== E3 ubiquitin-protein ligase HECW2 (Hecw2) in Mus musculus [Q6I6G8] ==

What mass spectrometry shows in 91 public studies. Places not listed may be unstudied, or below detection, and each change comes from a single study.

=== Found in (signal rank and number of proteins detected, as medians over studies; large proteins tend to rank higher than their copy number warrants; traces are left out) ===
primary neurons; rank 1500 of 9200 (1 study)
thalamus; rank 1700 of 8800 (1 study)
dentate gyrus; rank 1500 of 4700 (1 study)
cerebral cortex; rank 2400 of 6300 (9 studies, middle half 2000 to 2700)
prefrontal cortex; rank 2200 of 5600 (4 studies, 1800 to 2500)
corpus callosum; rank 2200 of 5100 (2 studies)
glomerular endothelial cells; rank 2000 of 4000 (1 study)
brain; rank 2500 of 6000 (27 studies, middle half 2200 to 3400)
RAW264.7 cells; rank 1800 of 2800 (1 study)
cortical neurons; rank 3200 of 7700 (2 studies, 2100 to 4300)
nucleus accumbens; rank 2800 of 5400 (1 study)
striatum; rank 2900 of 5700 (7 studies, 1300 to 3400)
olfactory bulb; rank 2900 of 5200 (2 studies, 2400 to 3400)
glomeruli; rank 4000 of 9700 (1 study)
hippocampal neurons; rank 3500 of 7300 (2 studies, 3400 to 3500)
hippocampus; rank 3200 of 5800 (13 studies, middle half 2500 to 3600)
cortex; rank 2800 of 4200 (1 study)
liver endothelial cells; rank 2700 of 4100 (1 study)
kidney; rank 4600 of 11000 (1 study)
kidney glomerulus; rank 4600 of 8800 (1 study)
hypothalamus; rank 4000 of 6600 (2 studies, 3600 to 4400)
cerebellum; rank 4200 of 6700 (4 studies, 2800 to 4700)
embryo head; rank 4600 of 7400 (1 study)
retina; rank 5000 of 7300 (1 study)
lung; rank 6700 of 9700 (1 study)

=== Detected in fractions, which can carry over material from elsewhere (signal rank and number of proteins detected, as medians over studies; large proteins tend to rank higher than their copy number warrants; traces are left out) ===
cerebral cortex, synaptoneurosomes; rank 1200 of 8600 (1 study)
brain, synaptoneurosomes; rank 1100 of 4300 (1 study)
brain, membranes; rank 1300 of 4600 (1 study)
cerebral cortex, cytosol; rank 2300 of 8200 (1 study)

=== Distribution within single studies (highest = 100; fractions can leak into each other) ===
cerebral cortex 100, hippocampus 58, cerebellum 42
brain 100, liver 29, kidney 26
frontal cortex 100, striatum 80, tectum 67, olfactory bulb 64, down to cerebellum 47

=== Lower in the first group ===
sciatic nerve of 4-week-old male mice | spared nerve injury vs sham surgery, 14 days after | 1.7× (n=6)

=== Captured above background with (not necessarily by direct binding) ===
streptavidin pull-downs of biotinylated proteins from brain of adult mice | Nex-TurboID vs wild type without TurboID | 2.5× (n=3)
nuclear extracts of mouse embryonic stem cells incubated with beads | Klf2 pull-down vs control pull-down | quantified only in Klf2 pull-down (n=2, technical repeats)
biotinylated proteins captured from hippocampal CA1 pyramidal neurons of mice | PSD95 intrabody-TurboID vs control TurboID, wild-type mice, 1 month | 2.4× (n=4)
biotinylated proteins captured from hippocampal CA1 pyramidal neurons of mice | PSD95 intrabody-TurboID vs control TurboID, AppNL-G-F mice, 1 month | 3.4× (n=4)
biotinylated proteins captured from hippocampal CA1 of mice | PSD95-TurboID in stratum oriens vs control TurboID | 3.1× (n=4)
biotinylated proteins captured from hippocampal CA1 of mice | PSD95-TurboID in stratum radiatum vs control TurboID | 3.6× (n=4)

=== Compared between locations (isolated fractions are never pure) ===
Mus musculus | cerebellum vs frontal cortex | 2.2× lower (n=8)
Mus musculus | cranial vs spinal motor neurons, both untreated at 0 h | 2.1× lower (n=2)
Mus musculus | hippocampus vs cerebral cortex | 2.2× lower (n=16)
Mus musculus | kidney vs brain | 4× lower (n=2)
Mus musculus | liver vs brain | 3.5× lower (n=2)
Mus musculus | podocytes vs endothelial cells | quantified only in endothelial (n=5)

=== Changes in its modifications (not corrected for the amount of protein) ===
S443 phosphorylation (Q6I6G8): cortex of 4-6 week-old mice | TrkC D240A;D242A knock-in vs wild type | 1.6× higher (n=4)
S443 phosphorylation (Q6I6G8): cultured hippocampal neurons from mouse embryos (DIV21) | high KCl (56 mM, 5 min) vs low KCl (5.6 mM, 5 min) | 1.9× lower (n=4)
S525 phosphorylation (Q6I6G8): cortex of 4-6 week-old mice | TrkC D240A;D242A knock-in vs wild type | 1.5× lower (n=4)
S600 phosphorylation (Q6I6G8): cultured hippocampal neurons from mouse embryos (DIV21) | high KCl (56 mM, 5 min) vs low KCl (5.6 mM, 5 min) | 1.4× higher (n=4)
S662 phosphorylation (Q6I6G8): cultured hippocampal neurons from mouse embryos (DIV21) | high KCl (56 mM, 5 min) vs low KCl (5.6 mM, 5 min) | 1.7× higher (n=4)
S800 phosphorylation (Q6I6G8): cortex of 4-6 week-old mice | TrkC D240A;D242A knock-in vs wild type | 1.3× higher (n=4)